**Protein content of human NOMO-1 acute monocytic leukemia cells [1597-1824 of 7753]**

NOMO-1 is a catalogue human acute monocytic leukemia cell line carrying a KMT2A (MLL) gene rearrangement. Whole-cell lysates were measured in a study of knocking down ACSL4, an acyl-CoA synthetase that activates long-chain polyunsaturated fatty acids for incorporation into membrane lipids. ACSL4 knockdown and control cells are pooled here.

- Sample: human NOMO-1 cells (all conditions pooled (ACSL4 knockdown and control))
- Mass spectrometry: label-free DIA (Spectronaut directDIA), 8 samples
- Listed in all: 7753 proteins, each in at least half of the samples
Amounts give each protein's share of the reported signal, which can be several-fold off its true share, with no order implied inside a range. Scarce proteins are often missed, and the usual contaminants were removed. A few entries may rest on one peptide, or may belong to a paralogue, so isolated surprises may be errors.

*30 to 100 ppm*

| Symbol | Protein |
| --- | --- |
| ABCB7 | Iron-sulfur clusters transporter ABCB7, mitochondrial |
| ABHD10 | Palmitoyl-protein thioesterase ABHD10, mitochondrial |
| ABHD11 | sn-1-specific diacylglycerol lipase ABHD11 |
| ABHD14B | Putative protein-lysine deacylase ABHD14B |
| ACAP1 | Arf-GAP with coiled-coil, ANK repeat and PH domain-containing protein 1 |
| AK6 | Adenylate kinase isoenzyme 6 |
| ALDH16A1 | Aldehyde dehydrogenase family 16 member A1 |
| ALDH5A1 | Succinate-semialdehyde dehydrogenase, mitochondrial |
| ALG5 | Dolichyl-phosphate beta-glucosyltransferase |
| ANAPC1 | Anaphase-promoting complex subunit 1 |
| ANKHD1 | Ankyrin repeat and KH domain-containing protein 1 |
| ANXA4 | Annexin A4 |
| AP1S2 | AP-1 complex subunit sigma-2 |
| AP3D1 | AP-3 complex subunit delta-1 |
| AQR | RNA helicase aquarius |
| ARL1 | ADP-ribosylation factor-like protein 1 |
| ARL2 | ADP-ribosylation factor-like protein 2 |
| ASAH1 | Acid ceramidase |
| ATL3 | Atlastin-3 |
| ATP13A1 | Endoplasmic reticulum transmembrane helix translocase |
| ATP6V0C | V-type proton ATPase 16 kDa proteolipid subunit c |
| B2M | Beta-2-microglobulin |
| BASP1 | Brain acid soluble protein 1 |
| BCAP31 | B-cell receptor-associated protein 31 |
| BLMH | Bleomycin hydrolase |
| BLVRB | Flavin reductase (NADPH) |
| BOP1 | Ribosome biogenesis protein BOP1 |
| BROX | BRO1 domain-containing protein BROX |
| BUD31 | Protein BUD31 homolog |
| CARHSP1 | Calcium-regulated heat-stable protein 1 |
| CBX5 | Chromobox protein homolog 5 |
| CCDC38 | Coiled-coil domain-containing protein 38 |
| CCNB1 | G2/mitotic-specific cyclin-B1 |
| CDC73 | Parafibromin |
| CDK11B | Cyclin-dependent kinase 11B |
| CERS2 | Ceramide synthase 2 |
| CES1 | Liver carboxylesterase 1 |
| CHD3 | Chromodomain-helicase-DNA-binding protein 3 |
| CHLSN | Protein cholesin |
| CHM | Rab proteins geranylgeranyltransferase component A 1 |
| CHMP3 | Charged multivesicular body protein 3 |
| CHORDC1 | Cysteine and histidine-rich domain-containing protein 1 |
| CIAO1 | Probable cytosolic iron-sulfur protein assembly protein CIAO1 |
| CKAP5 | Cytoskeleton-associated protein 5 |
| CLASP2 | CLIP-associating protein 2 |
| CMAS | N-acylneuraminate cytidylyltransferase |
| CNTNAP4 | Contactin-associated protein-like 4 |
| COPS7B | COP9 signalosome complex subunit 7b |
| CPNE2 | Copine-2 |
| CPNE8 | Copine-8 |
| CPPED1 | Serine/threonine-protein phosphatase CPPED1 |
| CREG1 | Protein CREG1 |
| CSNK2A1 | Casein kinase II subunit alpha |
| CTDP1 | RNA polymerase II subunit A C-terminal domain phosphatase |
| CWC27 | Spliceosome-associated protein CWC27 homolog |
| DBR1 | Lariat debranching enzyme |
| DDX27 | Probable ATP-dependent RNA helicase DDX27 |
| DHODH | Dihydroorotate dehydrogenase (quinone), mitochondrial |
| DHRS7 | Dehydrogenase/reductase SDR family member 7 |
| DHX30 | ATP-dependent RNA helicase DHX30 |
| DNAJC19 | Mitochondrial import inner membrane translocase subunit TIM14 |
| DRAP1 | Dr1-associated corepressor |
| ECHDC1 | Ethylmalonyl-CoA decarboxylase |
| ECI1 | Enoyl-CoA delta isomerase 1, mitochondrial |
| EIF2B1 | Translation initiation factor eIF2B subunit alpha |
| ELF1 | ETS-related transcription factor Elf-1 |
| ERAL1 | GTPase Era, mitochondrial |
| EXOSC6 | Exosome complex component MTR3 |
| FAM120A | Constitutive coactivator of PPAR-gamma-like protein 1 |
| FIP1L1 | Pre-mRNA 3'-end-processing factor FIP1 |
| FIS1 | Mitochondrial fission 1 protein |
| FLOT2 | Flotillin-2 |
| FOXK1 | Forkhead box protein K1 |
| FRG1 | Protein FRG1 |
| FUCA2 | Plasma alpha-L-fucosidase |
| GATAD2A | Transcriptional repressor p66-alpha |
| GFUS | GDP-L-fucose synthase |
| GIGYF2 | GRB10-interacting GYF protein 2 |
| GLA | Alpha-galactosidase A |
| GLB1 | Beta-galactosidase |
| GLYR1 | Cytokine-like nuclear factor N-PAC |
| GOLPH3 | Golgi phosphoprotein 3 |
| GRN | Progranulin |
| GRSF1 | G-rich sequence factor 1 |
| GRWD1 | Glutamate-rich WD repeat-containing protein 1 |
| GSS | Glutathione synthetase |
| GSTK1 | Glutathione S-transferase kappa 1 |
| GTF2B | Transcription initiation factor IIB |
| HARS2 | Histidine--tRNA ligase, mitochondrial |
| HCFC2 | Host cell factor 2 |
| HEATR1 | HEAT repeat-containing protein 1 |
| HEXA | Beta-hexosaminidase subunit alpha |
| HIP1 | Huntingtin-interacting protein 1 |
| HNRNPLL | Heterogeneous nuclear ribonucleoprotein L-like |
| IDI1 | Isopentenyl-diphosphate Delta-isomerase 1 |
| ILKAP | Integrin-linked kinase-associated serine/threonine phosphatase 2C |
| ISOC1 | Isochorismatase domain-containing protein 1 |
| IST1 | IST1 homolog |
| KCTD12 | BTB/POZ domain-containing protein KCTD12 |
| KDM1A | Lysine-specific histone demethylase 1A |
| KIF11 | Kinesin-like protein KIF11 |
| KIF4A | Chromosome-associated kinesin KIF4A |
| KIFBP | KIF-binding protein |
| LARP7 | La-related protein 7 |
| LCLAT1 | Lysocardiolipin acyltransferase 1 |
| LIG3 | DNA ligase 3 |
| LIMK1 | LIM domain kinase 1 |
| LSM4 | U6 snRNA-associated Sm-like protein LSm4 |
| LYN | Tyrosine-protein kinase Lyn |
| MACROD1 | ADP-ribose glycohydrolase MACROD1 |
| MAFG | Transcription factor MafG |
| MAP2K4 | Dual specificity mitogen-activated protein kinase kinase 4 |
| MAP4K4 | Mitogen-activated protein kinase kinase kinase kinase 4 |
| MCCC1 | Methylcrotonoyl-CoA carboxylase subunit alpha, mitochondrial |
| METTL1 | tRNA (guanine-N(7)-)-methyltransferase |
| MOB1B | MOB kinase activator 1B |
| MOV10 | Helicase MOV-10 |
| MPG | DNA-3-methyladenine glycosylase |
| MPHOSPH8 | M-phase phosphoprotein 8 |
| MRPL17 | Large ribosomal subunit protein bL17m |
| MRPL37 | Large ribosomal subunit protein mL37 |
| MRPS22 | Small ribosomal subunit protein mS22 |
| MRPS31 | Small ribosomal subunit protein mS31 |
| MTMR6 | Phosphatidylinositol-3,5-bisphosphate 3-phosphatase MTMR6 |
| MYO15A | Unconventional myosin-XV |
| MYO1G | Unconventional myosin-Ig |
| NAGA | Alpha-N-acetylgalactosaminidase |
| NBN | Nibrin |
| NCBP2 | Nuclear cap-binding protein subunit 2 |
| NCSTN | Nicastrin |
| NDUFA10 | NADH dehydrogenase [ubiquinone] 1 alpha subcomplex subunit 10, mitochondrial |
| NDUFA11 | NADH dehydrogenase [ubiquinone] 1 alpha subcomplex subunit 11 |
| NELFE | Negative elongation factor E |
| NEMF | Ribosome quality control complex subunit NEMF |
| NIPBL | Nipped-B-like protein |
| NOP56 | Nucleolar protein 56 |
| NPC2 | NPC intracellular cholesterol transporter 2 |
| NQO1 | NAD(P)H dehydrogenase [quinone] 1 |
| NRM | Nurim |
| NSFL1C | NSFL1 cofactor p47 |
| NTMT1 | N-terminal Xaa-Pro-Lys N-methyltransferase 1 |
| NTPCR | Cancer-related nucleoside-triphosphatase |
| NUDT16 | U8 snoRNA-decapping enzyme |
| NUMA1 | Nuclear mitotic apparatus protein 1 |
| NUP160 | Nuclear pore complex protein Nup160 |
| NUP88 | Nuclear pore complex protein Nup88 |
| NUP98 | Nuclear pore complex protein Nup98-Nup96 |
| NXF1 | Nuclear RNA export factor 1 |
| OSTC | Oligosaccharyltransferase complex subunit OSTC |
| OSTF1 | Osteoclast-stimulating factor 1 |
| PAFAH1B2 | Platelet-activating factor acetylhydrolase IB subunit alpha2 |
| PAFAH1B3 | Platelet-activating factor acetylhydrolase IB subunit alpha1 |
| PARVG | Gamma-parvin |
| PBK | Lymphokine-activated killer T-cell-originated protein kinase |
| PCK2 | Phosphoenolpyruvate carboxykinase [GTP], mitochondrial |
| PCYT1B | Choline-phosphate cytidylyltransferase B |
| PEPD | Xaa-Pro dipeptidase |
| PFKP | ATP-dependent 6-phosphofructokinase, platelet type |
| PHF5A | PHD finger-like domain-containing protein 5A |
| PITHD1 | PITH domain-containing protein 1 |
| PKN1 | Serine/threonine-protein kinase N1 |
| PLA2G4A | Cytosolic phospholipase A2 |
| PLBD2 | Putative phospholipase B-like 2 |
| PLD4 | 5'-3' exonuclease PLD4 |
| PLK1 | Serine/threonine-protein kinase PLK1 |
| PNO1 | RNA-binding protein PNO1 |
| POLR2A | DNA-directed RNA polymerase II subunit RPB1 |
| POP1 | Ribonucleases P/MRP protein subunit POP1 |
| POTEI | POTE ankyrin domain family member I |
| PPAT | Amidophosphoribosyltransferase |
| PPIG | Peptidyl-prolyl cis-trans isomerase G |
| PPIP5K2 | Inositol hexakisphosphate and diphosphoinositol-pentakisphosphate kinase 2 |
| PRCP | Lysosomal Pro-X carboxypeptidase |
| PREB | Guanine nucleotide-exchange factor SEC12 |
| PRKAR1A | cAMP-dependent protein kinase type I-alpha regulatory subunit |
| PRPSAP2 | Phosphoribosyl pyrophosphate synthase-associated protein 2 |
| PRTN3 | Myeloblastin |
| PSMG2 | Proteasome assembly chaperone 2 |
| PTPRE | Receptor-type tyrosine-protein phosphatase epsilon |
| PYCR1 | Pyrroline-5-carboxylate reductase 1, mitochondrial |
| PYCR2 | Pyrroline-5-carboxylate reductase 2 |
| RAB32 | Ras-related protein Rab-32 |
| RAB8A | Ras-related protein Rab-8A |
| RAD21 | Double-strand-break repair protein rad21 homolog |
| RBM12 | RNA-binding protein 12 |
| RBM15 | RNA-binding protein 15 |
| RCOR3 | REST corepressor 3 |
| RNASEH2C | Ribonuclease H2 subunit C |
| RNMT | mRNA cap guanine-N(7) methyltransferase |
| RPIA | Ribose-5-phosphate isomerase |
| RPP30 | Ribonuclease P protein subunit p30 |
| RUFY1 | RUN and FYVE domain-containing protein 1 |
| SCAF4 | SR-related and CTD-associated factor 4 |
| SCO1 | Protein SCO1 homolog, mitochondrial |
| SEC63 | Translocation protein SEC63 homolog |
| SEH1L | Nucleoporin SEH1 |
| SF3B4 | Splicing factor 3B subunit 4 |
| SH3BP1 | SH3 domain-binding protein 1 |
| SH3GL1 | Endophilin-A2 |
| SLC16A1 | Monocarboxylate transporter 1 |
| SMS | Spermine synthase |
| SPTLC1 | Serine palmitoyltransferase 1 |
| SQOR | Sulfide:quinone oxidoreductase, mitochondrial |
| SRGN | Serglycin |
| STK10 | Serine/threonine-protein kinase 10 |
| STXBP3 | Syntaxin-binding protein 3 |
| SYNGR2 | Synaptogyrin-2 |
| TAP2 | Antigen peptide transporter 2 |
| TATDN1 | Deoxyribonuclease TATDN1 |
| TBL3 | Transducin beta-like protein 3 |
| TCP11L2 | T-complex protein 11-like protein 2 |
| THOC2 | THO complex subunit 2 |
| TMED7 | Transmembrane emp24 domain-containing protein 7 |
| TMT1A | Thiol S-methyltransferase TMT1A |
| TMX3 | Protein disulfide-isomerase TMX3 |
| TOMM34 | Mitochondrial import receptor subunit TOM34 |
| TPT1 | Translationally-controlled tumor protein |
| TRAPPC5 | Trafficking protein particle complex subunit 5 |
| UBE2T | Ubiquitin-conjugating enzyme E2 T |
| UBTF | Nucleolar transcription factor 1 |
| UFC1 | Ubiquitin-fold modifier-conjugating enzyme 1 |
| USP4 | Ubiquitin carboxyl-terminal hydrolase 4 |
| VPS25 | Vacuolar protein-sorting-associated protein 25 |
| WDHD1 | WD repeat and HMG-box DNA-binding protein 1 |
| WDR12 | Ribosome biogenesis protein WDR12 |
| WDR82 | WD repeat-containing protein 82 |
| ZFR | Zinc finger RNA-binding protein |
| ZW10 | Centromere/kinetochore protein zw10 homolog |